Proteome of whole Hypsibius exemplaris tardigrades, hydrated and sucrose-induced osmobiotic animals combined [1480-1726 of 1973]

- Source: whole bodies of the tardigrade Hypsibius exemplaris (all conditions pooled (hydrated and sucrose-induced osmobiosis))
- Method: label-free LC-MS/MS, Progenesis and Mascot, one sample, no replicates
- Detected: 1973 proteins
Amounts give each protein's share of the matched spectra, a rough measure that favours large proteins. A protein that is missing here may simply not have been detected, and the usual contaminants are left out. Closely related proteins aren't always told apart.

BV898_06692 (Lipase maturation factor) [A0A1W0WVM7]: 120 ppm; BV898_06605 (Non-POU domain-containing octamer-binding protein) [A0A1W0WVZ0]: 120 ppm; BV898_06392 (Dynactin subunit 1) [A0A1W0WWP2]: 120 ppm; BV898_13536 (Phosphoribosylformylglycinamidine synthase) [A0A1W0WAF6]: 120 ppm; BV898_09437 (Proliferating cell nuclear antigen) [A0A1W0WMK4]: 120 ppm; BV898_02472 (Putative Neprilysin-2) [A0A1W0X864]: 120 ppm; BV898_07452 (C-Jun-amino-terminal kinase-interacting protein 3) [A0A1W0WTB5]: 120 ppm; BV898_00737 (Tetraspanin) [A0A1W0XEM5]: 110 ppm; BV898_13002 (Uncharacterized protein) [A0A1W0WC91]: 110 ppm; BV898_01773 (UDP-glucose 6-dehydrogenase) [A0A1W0X9Z9]: 110 ppm; BV898_02235 (Aminoacyl-tRNA hydrolase) [A0A1W0X8L7]: 110 ppm.
BV898_03651 (Zinc finger protein ZPR1) [A0A1W0X4V2]: 110 ppm; BV898_05056 (1,2-dihydroxy-3-keto-5-methylthiopentene dioxygenase) [A0A1W0X114]: 110 ppm; BV898_07530 (SRPBCC family protein) [A0A1W0WSZ8]: 110 ppm; BV898_07830 (Novel acetylcholine receptor chaperone) [A0A1W0WS85]: 110 ppm; BV898_12231 (Uncharacterized protein) [A0A1W0WEF7]: 110 ppm; BV898_00604 (Chitin-binding type-2 domain-containing protein) [A0A1W0XE78]: 110 ppm; BV898_13724 (CAAX prenyl protease) [A0A1W0W9Z8]: 110 ppm; BV898_12487 (Transcription elongation regulator 1) [A0A1W0WDJ0]: 110 ppm; BV898_08184 (Chitin-binding type-2 domain-containing protein) [A0A1W0WRD0]: 110 ppm; BV898_10544 (Cleavage and polyadenylation specificity factor subunit 5) [A0A1W0WJC4]: 110 ppm; BV898_00714 (Putative Mycophenolic acid acyl-glucuronide esterase, mitochondrial) [A0A1W0XE92]: 110 ppm.
BV898_05722 (PITH domain-containing protein 1) [A0A1W0WY79]: 110 ppm; BV898_04607 (Stress response protein NST1-like) [A0A1W0X1Q9]: 110 ppm; BV898_04422 (Peptidase M12A domain-containing protein) [A0A1W0X2C5]: 110 ppm; BV898_01772 (Protein unc-112) [A0A1W0X9L5]: 110 ppm; BV898_01687 (Secreted protein) [A0A1W0XB42]: 110 ppm; BV898_04936 (Solute carrier family 2, facilitated glucose transporter member 3) [A0A1W0X161]: 110 ppm; BV898_08403 (MICOS complex subunit) [A0A1W0WQL0]: 110 ppm; BV898_03369 (Putative Tubulin polymerization-promoting protein-like protein) [A0A1W0X506]: 110 ppm; BV898_03179 (UDP-glucuronosyltransferase) [A0A1W0X5W7]: 110 ppm; BV898_08162 (Chitin-binding type-2 domain-containing protein) [A0A1W0WR71]: 110 ppm; BV898_11187 (Very-long-chain 3-oxoacyl-CoA reductase) [A0A1W0WHJ9]: 110 ppm.
BV898_10561 (Putative Vesicle-associated membrane protein 2) [A0A1W0WJE9]: 110 ppm; BV898_10258 (Putative Kin of IRRE-like protein 1) [A0A1W0WK13]: 110 ppm; BV898_08869 (Chitin-binding type-3 domain-containing protein) [A0A1W0WP69]: 110 ppm; BV898_08433 (N-lysine methyltransferase) [A0A1W0WQL9]: 110 ppm; BV898_07635 (Otopetrin-2) [A0A1W0WSR3]: 110 ppm; BV898_04915 (Putative Spartin) [A0A1W0X119]: 110 ppm; BV898_04671 (Diphosphomevalonate decarboxylase) [A0A1W0X1U4]: 110 ppm; BV898_03300 (Ig-like domain-containing protein) [A0A1W0X633]: 110 ppm; BV898_05260 (DnaJ-like protein subfamily C member 3) [A0A1W0WZM6]: 110 ppm; BV898_08941 (DUF5117 domain-containing protein) [A0A1W0WNZ6]: 110 ppm; BV898_11928 (Transferrin-binding protein-like solute binding protein) [A0A1W0WF70]: 110 ppm.
BV898_07911 (Putative Serpin B4) [A0A1W0WRY9]: 110 ppm; BV898_00998 (Protein unc-119-like protein B) [A0A1W0XCV6]: 110 ppm; BV898_01343 (Prefoldin subunit 5) [A0A1W0XBW1]: 110 ppm; BV898_00301 (Concanavalin A-like lectin/glucanase) [A0A1W0XFP8]: 110 ppm; BV898_01582 (Serine palmitoyltransferase 2) [A0A1W0XAT0]: 110 ppm; BV898_01549 (Hva1_TUDOR domain-containing protein) [A0A1W0XAE1]: 110 ppm; BV898_01814 (Glucose dehydrogenase (FAD,quinone)) [A0A1W0X9V3]: 110 ppm; BV898_01448 (SLT domain-containing protein) [A0A1W0XC03]: 110 ppm; BV898_01248 (Ubiquitin-60S ribosomal protein L40) [A0A1W0XCQ0]: 110 ppm; BV898_09997 (CAD protein) [A0A1W0WL04]: 110 ppm; BV898_07031 (Small integral membrane protein 20) [A0A1W0WUV0]: 110 ppm.
BV898_11585 (Glycerol kinase) [A0A1W0WGB1]: 110 ppm; BV898_05783 (Uncharacterized protein) [A0A1W0WYF4]: 110 ppm; BV898_12886 (Polypeptide N-acetylgalactosaminyltransferase) [A0A1W0WCC4]: 110 ppm; BV898_12339 (E3 ubiquitin-protein ligase HUWE1) [A0A1W0WDW2]: 110 ppm; BV898_12679 (ERC protein 2) [A0A1W0WD58]: 110 ppm; BV898_04691 (Putative PHD finger protein 14) [A0A1W0X1W6]: 110 ppm; BV898_07725 (Probable cytosolic iron-sulfur protein assembly protein CIAO1 homolog) [A0A1W0WSI0]: 110 ppm; BV898_07198 (Solute carrier family 2, facilitated glucose transporter member 2) [A0A1W0WU86]: 110 ppm; BV898_05532 (Ragulator complex protein LAMTOR1) [A0A1W0WZ57]: 110 ppm; BV898_07243 (Putative Histidine triad nucleotide-binding protein 2, mitochondrial) [A0A1W0WTT5]: 110 ppm; BV898_00312 (SUEL-type lectin domain-containing protein) [A0A1W0XFP5]: 110 ppm.
BV898_01574 (Transmembrane emp24 domain-containing protein 9) [A0A1W0XB29]: 110 ppm; BV898_01544 (Elongation factor G, mitochondrial) [A0A1W0XAZ4]: 110 ppm; BV898_01640 (Saposin B-type domain-containing protein) [A0A1W0XAY5]: 110 ppm; BV898_03645 (Putative Fructose-2,6-bisphosphatase TIGAR) [A0A1W0X582]: 110 ppm; BV898_04732 (Membrane-associated guanylate kinase, WW and PDZ domain-containing protein 2) [A0A1W0X1B2]: 110 ppm; BV898_06180 (Metalloendopeptidase) [A0A1W0WXP6]: 110 ppm; BV898_01979 (Cullin-3) [A0A1W0X9M7]: 110 ppm; BV898_02362 (Uridine phosphorylase 2) [A0A1W0X7W8]: 110 ppm; BV898_12189 (Putative Glutathione S-transferase 1) [A0A1W0WEE8]: 110 ppm; BV898_08195 (Chitin-binding type-2 domain-containing protein) [A0A1W0WRA2]: 110 ppm; BV898_09981 (Disks large-like protein 2) [A0A1W0WKY9]: 110 ppm.
BV898_00248 (Pex24p domain-containing protein) [A0A1W0XFD0]: 99 ppm; BV898_00168 (Putative UPF0587 protein C1orf123-like protein) [A0A1W0XF63]: 99 ppm; BV898_00240 (Fibroin heavy chain-like) [A0A1W0XF64]: 99 ppm; BV898_02580 (LysM domain-containing protein) [A0A1W0X7E7]: 99 ppm; BV898_01848 (Transporter) [A0A1W0X9U4]: 99 ppm; BV898_02501 (Cullin-1) [A0A1W0X8R9]: 99 ppm; BV898_03299 (CUB domain-containing protein) [A0A1W0X5K0]: 99 ppm; BV898_03393 (Putative Sulfotransferase family cytosolic 1B member 1) [A0A1W0X4X3]: 99 ppm; BV898_03942 (Casein kinase II subunit beta) [A0A1W0X3G9]: 99 ppm; BV898_07032 (Transmembrane protein) [A0A1W0WUZ6]: 99 ppm; BV898_10186 (Phospholipase D3) [A0A1W0WK72]: 99 ppm.
BV898_10945 (Putative Sulfotransferase 1C4) [A0A1W0WI77]: 99 ppm; BV898_12497 (Putative Prosaposin) [A0A1W0WDJ8]: 99 ppm; BV898_00358 (Seed maturation protein) [A0A1W0XFI5]: 99 ppm; BV898_01873 (Ubiquitin-conjugating enzyme E2 Q2) [A0A1W0XAB1]: 99 ppm; BV898_05284 (Protein CDV3 homolog) [A0A1W0WZR6]: 99 ppm; BV898_13650 (Developmentally-regulated GTP-binding protein 2) [A0A1W0WA59]: 99 ppm; BV898_00159 (Putative Peptidyl-prolyl cis-trans isomerase NIMA-interacting 1) [A0A1W0XEX1]: 99 ppm; BV898_12550 (Mitochondrial import receptor subunit TOM40-like protein 1) [A0A1W0WDI7]: 99 ppm; BV898_11045 (Cdc42-like protein) [A0A1W0WHX7]: 99 ppm; BV898_10264 (Secreted protein) [A0A1W0WK47]: 99 ppm; BV898_09426 (Beta-soluble NSF attachment protein) [A0A1W0WML5]: 99 ppm.
BV898_08633 (Tudor-knot domain-containing protein) [A0A1W0WPU8]: 99 ppm; BV898_08120 (60S ribosomal protein L38) [A0A1W0WRJ1]: 99 ppm; BV898_07108 (C2 domain-containing protein) [A0A1W0WUI0]: 99 ppm; BV898_04963 (Putative Stromal cell-derived factor 2) [A0A1W0X174]: 99 ppm; BV898_03277 (Maleylacetoacetate isomerase) [A0A1W0X642]: 99 ppm; BV898_02251 (Protein DDI1-like protein 2) [A0A1W0X8S4]: 99 ppm; BV898_00861 (Geranylgeranyl pyrophosphate synthase) [A0A1W0XCT6]: 99 ppm; BV898_00984 (tRNA (uracil(54)-C(5))-methyltransferase) [A0A1W0XDB2]: 99 ppm; BV898_13039 (Protein ABHD4) [A0A1W0WBY9]: 99 ppm; BV898_01857 (Ras-related protein Rab-43) [A0A1W0XA87]: 99 ppm; BV898_02037 (ZP domain-containing protein) [A0A1W0X9B4]: 99 ppm.
BV898_02227 (Pyridine nucleotide-disulfide oxidoreductase domain-containing protein 2) [A0A1W0X907]: 99 ppm; BV898_05678 (Homogentisate 1,2-dioxygenase) [A0A1W0WZ58]: 99 ppm; BV898_09457 (Protein disulfide-isomerase A4) [A0A1W0WMT3]: 99 ppm; BV898_12337 (Putative Ran GTPase-activating protein 1) [A0A1W0WDZ0]: 99 ppm; BV898_07499 (ADP-ribosylation factor GTPase-activating protein 2) [A0A1W0WTH8]: 91 ppm; BV898_00208 (Pyridoxal phosphate homeostasis protein) [A0A1W0XFE8]: 91 ppm; BV898_02921 (Coatomer subunit zeta) [A0A1W0X708]: 91 ppm; BV898_04287 (Isobutyryl-CoA dehydrogenase, mitochondrial) [A0A1W0X2N6]: 91 ppm; BV898_05031 (Putative Nuclear pore complex protein Nup155) [A0A1W0X0F7]: 91 ppm; BV898_06170 (ATP-dependent RNA helicase DDX1) [A0A1W0WXN5]: 91 ppm; BV898_06952 (Coiled-coil domain-containing protein 6) [A0A1W0WVB1]: 91 ppm.
BV898_09158 (Biogenesis of lysosome-related organelles complex 1 subunit 5) [A0A1W0WNQ2]: 91 ppm; BV898_07800 (Putative Equilibrative nucleoside transporter 1) [A0A1W0WSN8]: 91 ppm; BV898_12477 (BHLH domain-containing protein) [A0A1W0WDJ1]: 91 ppm; BV898_08512 (Multidrug resistance-associated protein 1) [A0A1W0WQE7]: 91 ppm; BV898_03454 (Aromatic-L-amino-acid decarboxylase) [A0A1W0X538]: 91 ppm; BV898_13963 (Phosphate transporter) [A0A1W0W9C8]: 91 ppm; BV898_12660 (Integral membrane protein) [A0A1W0WD48]: 91 ppm; BV898_12583 (Putative Cytochrome c oxidase subunit 6A1, mitochondrial) [A0A1W0WDA8]: 91 ppm; BV898_09813 (DUF4239 domain-containing protein) [A0A1W0WLP5]: 91 ppm; BV898_13534 (Phosphoribosylformylglycinamidine synthase) [A0A1W0WAJ6]: 91 ppm; BV898_02767 (Myosin-VIIa) [A0A1W0X7G6]: 91 ppm.
BV898_10213 (Carbonyl reductase (NADPH)) [A0A1W0WKA0]: 91 ppm; BV898_11644 (Putative Enhancer of rudimentary-like protein) [A0A1W0WGB7]: 91 ppm; BV898_13584 (LRRCT domain-containing protein) [A0A1W0WAG8]: 91 ppm; BV898_13629 (Secreted protein) [A0A1W0WA32]: 91 ppm; A0A0U3ABN4 (Histone deacetylase): 91 ppm; BV898_12891 (ZP domain-containing protein) [A0A1W0WCI6]: 91 ppm; BV898_10663 (Protein kinase C) [A0A1W0WJ00]: 91 ppm; BV898_07834 (NADH dehydrogenase [ubiquinone] 1 alpha subcomplex subunit 6) [A0A1W0WSD8]: 91 ppm; BV898_08294 (MMS19 nucleotide excision repair protein) [A0A1W0WR63]: 91 ppm; BV898_07007 (Guanylate cyclase) [A0A1W0WUQ8]: 91 ppm; BV898_04377 (FACT complex subunit SSRP1) [A0A1W0X3E1]: 91 ppm.
BV898_07967 (ADF-H domain-containing protein) [A0A1W0WS49]: 91 ppm; BV898_04967 (Dpy-30 domain-containing protein) [A0A1W0X145]: 91 ppm; BV898_04792 (Putative Cytochrome P450 18a1) [A0A1W0X1I6]: 91 ppm; BV898_01302 (28S ribosomal protein S22, mitochondrial) [A0A1W0XBA0]: 91 ppm; BV898_00949 (Solute carrier organic anion transporter family member) [A0A1W0XCP6]: 91 ppm; BV898_00406 (Uncharacterized protein) [A0A1W0XDA8]: 91 ppm; BV898_00537 (Putative Glutathione S-transferase omega-1) [A0A1W0XE14]: 91 ppm; BV898_09668 (Putative CD2 antigen cytoplasmic tail-binding protein 2) [A0A1W0WLV4]: 84 ppm; BV898_13954 (Paraoxonase) [A0A1W0W982]: 84 ppm; BV898_10232 (Chitin-binding type-2 domain-containing protein) [A0A1W0WKB3]: 84 ppm; BV898_11685 (Putative Heterochromatin-associated protein MENT) [A0A1W0WFW3]: 84 ppm.
BV898_12126 (Low-density lipoprotein receptor-related protein 1) [A0A1W0WEM3]: 84 ppm; BV898_12313 (E3 ubiquitin-protein ligase RNF170) [A0A1W0WE17]: 84 ppm; BV898_12649 (Putative Trimeric intracellular cation channel type B) [A0A1W0WD42]: 84 ppm; BV898_13708 (Calcium-binding protein 39-like) [A0A1W0W9U3]: 84 ppm; BV898_12467 (Apple domain-containing protein) [A0A1W0WDI1]: 84 ppm; BV898_09417 (Putative Large-conductance mechanosensitive channel) [A0A1W0WMI4]: 84 ppm; BV898_10136 (APOBEC1 complementation factor) [A0A1W0WKP2]: 84 ppm; BV898_05630 (Nuclear receptor coactivator 7) [A0A1W0WYQ5]: 84 ppm; BV898_12949 (Growth hormone-inducible transmembrane protein) [A0A1W0WCB5]: 84 ppm; BV898_02521 (Arginine kinase) [A0A1W0X8C5]: 84 ppm; BV898_07947 (Putative exosome complex component RRP41) [A0A1W0WS37]: 84 ppm.
BV898_09377 (Actin-related protein 2/3 complex subunit 3) [A0A1W0WMU2]: 84 ppm; BV898_09014 (Cytochrome P450 2J6) [A0A1W0WNU2]: 84 ppm; BV898_08872 (Sarcosine oxidasee (formaldehyde-forming)) [A0A1W0WPD3]: 84 ppm; BV898_04409 (Putative ubiquitin carboxyl-terminal hydrolase FAF-X) [A0A1W0X1Y3]: 84 ppm; BV898_07390 (Thioredoxin domain-containing protein 17) [A0A1W0WTN2]: 84 ppm; BV898_01149 (Ig-like domain-containing protein) [A0A1W0XBQ8]: 84 ppm; BV898_01652 (MFS_1_like domain-containing protein) [A0A1W0XBA5]: 84 ppm; BV898_01806 (Putative Synaptophysin) [A0A1W0X9P8]: 84 ppm; BV898_01994 (Cullin-5) [A0A1W0X921]: 84 ppm; BV898_02413 (Non-specific serine/threonine protein kinase) [A0A1W0X818]: 84 ppm; BV898_02798 (Cyanate hydratase) [A0A1W0X7W5]: 84 ppm.
BV898_03257 (Putative Leucine-rich repeat-containing protein 15) [A0A1W0X5R3]: 84 ppm; BV898_04306 (Tubulin--tyrosine ligase-like protein 12) [A0A1W0X2P9]: 84 ppm; BV898_04692 (Histone acetyltransferase) [A0A1W0X1Z9]: 84 ppm; BV898_00319 (Putative SH3 domain-containing kinase-binding protein 1) [A0A1W0XFE0]: 84 ppm; BV898_05093 (Putative Hypoxanthine-guanine phosphoribosyltransferase) [A0A1W0X0N9]: 84 ppm; BV898_07280 (Putative 3-hydroxypropionyl-coenzyme A dehydratase) [A0A1W0WTX9]: 84 ppm; BV898_00382 (Reticulon-like protein) [A0A1W0XFL1]: 84 ppm; BV898_03570 (Signal recognition particle 14 kDa protein) [A0A1W0X4V3]: 84 ppm; BV898_03787 (AarF domain-containing protein kinase 4) [A0A1W0X448]: 84 ppm; BV898_04326 (Translocating chain-associated membrane protein 1) [A0A1W0X2Q5]: 84 ppm; BV898_04729 (Ig-like domain-containing protein) [A0A1W0X1Q3]: 84 ppm.
BV898_05265 (Magnesium transporter protein 1) [A0A1W0WZP5]: 84 ppm; BV898_06159 (Putative Sulfotransferase family cytosolic 1B member 1) [A0A1W0WXF2]: 84 ppm; BV898_06660 (Putative Translin-associated protein X) [A0A1W0WVQ5]: 84 ppm; BV898_06007 (Secreted protein) [A0A1W0WXV4]: 84 ppm; BV898_06469 (Guanine nucleotide-binding protein subunit alpha-13) [A0A1W0WWB1]: 76 ppm; BV898_05106 (Spermine oxidase) [A0A1W0X0S9]: 76 ppm; BV898_05375 (BZIP domain-containing protein) [A0A1W0WZC9]: 76 ppm; BV898_06391 (HTH CENPB-type domain-containing protein) [A0A1W0WWP3]: 76 ppm; BV898_07665 (Putative Ribonuclease Oy) [A0A1W0WSU0]: 76 ppm; BV898_06606 (SRSF protein kinase 2) [A0A1W0WVZ8]: 76 ppm; BV898_05689 (UDP-glucuronosyltransferase) [A0A1W0WYY3]: 76 ppm.
BV898_07259 (Cytosolic Fe-S cluster assembly factor NUBP1 homolog) [A0A1W0WTW3]: 76 ppm; BV898_07595 (SOSS complex subunit A homolog) [A0A1W0WT64]: 76 ppm; BV898_04388 (mRNA export factor) [A0A1W0X3C2]: 76 ppm; BV898_02692 (ZP domain-containing protein) [A0A1W0X839]: 76 ppm; BV898_04007 (Aspartate dehydrogenase domain-containing protein) [A0A1W0X407]: 76 ppm; BV898_03491 (DUF2807 domain-containing protein) [A0A1W0X560]: 76 ppm; BV898_02876 (Non-specific serine/threonine protein kinase) [A0A1W0X7B4]: 76 ppm; BV898_02588 (Cysteine and histidine-rich domain-containing protein 1) [A0A1W0X7T4]: 76 ppm; BV898_02457 (Putative Ceramide-1-phosphate transfer protein) [A0A1W0X8L3]: 76 ppm; BV898_02216 (Signal peptidase complex subunit 1) [A0A1W0X8M0]: 76 ppm; BV898_01986 (Putative Uroporphyrinogen decarboxylase) [A0A1W0X9F1]: 76 ppm.
BV898_02015 (Trafficking protein particle complex subunit 5) [A0A1W0X9W9]: 76 ppm; BV898_01270 (Adapter molecule Crk) [A0A1W0XC94]: 76 ppm; BV898_01286 (Nicotinate phosphoribosyltransferase) [A0A1W0XCE5]: 76 ppm; BV898_07948 (S5A_REDUCTASE domain-containing protein) [A0A1W0WS54]: 76 ppm; BV898_07710 (Sterol-4-alpha-carboxylate 3-dehydrogenase, decarboxylating) [A0A1W0WSJ5]: 76 ppm; BV898_12137 (Receptor protein-tyrosine kinase) [A0A1W0WER1]: 76 ppm; BV898_08229 (Putative Low-density lipoprotein receptor-related protein 2) [A0A1W0WRG9]: 76 ppm; BV898_13472 (Putative uridine nucleosidase 2) [A0A1W0WAQ9]: 76 ppm; BV898_04965 (Ras-related protein Rab-5B) [A0A1W0X133]: 76 ppm; BV898_09952 (Cytochrome P450 2J2) [A0A1W0WKW5]: 76 ppm; BV898_00787 (1,5-anhydro-D-fructose reductase) [A0A1W0XC84]: 76 ppm.
BV898_14291 (Mitochondrial pyruvate carrier) [A0A1W0W877]: 76 ppm; BV898_14298 (Protein ABHD16A) [A0A1W0W888]: 76 ppm; BV898_14166 (Putative Ribonuclease UK114) [A0A1W0W8L7]: 76 ppm; BV898_14186 (ATP-binding cassette sub-family F member 2) [A0A1W0W8N4]: 76 ppm; BV898_13777 (Sodium/potassium/calcium exchanger 4) [A0A1W0W9L4]: 76 ppm; BV898_13771 (Sarcoplasmic calcium-binding protein 1) [A0A1W0W9V4]: 76 ppm; BV898_12452 (BED-type domain-containing protein) [A0A1W0WDU1]: 76 ppm; BV898_08255 (Putative Nuclear hormone receptor FTZ-F1) [A0A1W0WR03]: 76 ppm; BV898_12020 (Gamma-glutamyltranspeptidase 1) [A0A1W0WF26]: 76 ppm; BV898_10379 (Band 7 protein) [A0A1W0WK60]: 76 ppm; BV898_10180 (Selenium-binding protein 1) [A0A1W0WKK4]: 76 ppm.
BV898_10086 (Putative ergosterol biosynthetic protein 28) [A0A1W0WKU9]: 76 ppm; BV898_09940 (Putative Carbonyl reductase) [A0A1W0WL42]: 76 ppm; BV898_09826 (RRM domain-containing protein) [A0A1W0WLH0]: 76 ppm; BV898_09683 (Ribosome production factor 2 homolog) [A0A1W0WLX9]: 76 ppm; BV898_08987 (Phosphatidylinositol 5-phosphate 4-kinase type-2 alpha) [A0A1W0WNM4]: 76 ppm; BV898_08630 (Ammonium transporter Rh type C-like 2) [A0A1W0WPX1]: 76 ppm; BV898_06369 (Putative Inverted formin-2) [A0A1W0WWN9]: 76 ppm; BV898_07073 (Beta-galactosidase-1-like protein 2) [A0A1W0WUD9]: 76 ppm; BV898_13159 (Chitin-binding type-2 domain-containing protein) [A0A1W0WBL0]: 76 ppm; BV898_05302 (Damage-control phosphatase ARMT1) [A0A1W0WZT1]: 76 ppm; BV898_06614 (Putative Vesicle-associated membrane protein 2) [A0A1W0WVZ3]: 76 ppm.
BV898_06751 (Nuclear pore complex protein Nup98-Nup96) [A0A1W0WV83]: 76 ppm; BV898_07954 (Vacuolar er assembly vma12) [A0A1W0WS90]: 76 ppm; BV898_08740 (NADH dehydrogenase [ubiquinone] iron-sulfur protein 4, mitochondrial) [A0A1W0WPM6]: 76 ppm; BV898_14258 (Leucine-rich repeat protein SHOC-2) [A0A1W0W8C9]: 76 ppm; BV898_04772 (Zinc finger CCCH domain-containing protein 15) [A0A1W0X1G2]: 76 ppm.